**CHLRE_12g484700v5 (Uncharacterized protein) in Chlamydomonas reinhardtii**

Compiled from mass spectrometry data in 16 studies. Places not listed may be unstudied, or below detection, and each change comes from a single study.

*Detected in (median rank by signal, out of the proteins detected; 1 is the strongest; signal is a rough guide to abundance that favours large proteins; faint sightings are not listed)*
• cultured cells | #1100 of 2700 (14 studies, middle half 910 to 1200)

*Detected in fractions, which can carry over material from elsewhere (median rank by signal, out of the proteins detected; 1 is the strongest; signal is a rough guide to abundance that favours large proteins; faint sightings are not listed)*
• cultured cells, mitochondria | #100 of 600 (1 study)
• cultured cells, thylakoid membranes | #260 of 1300 (1 study)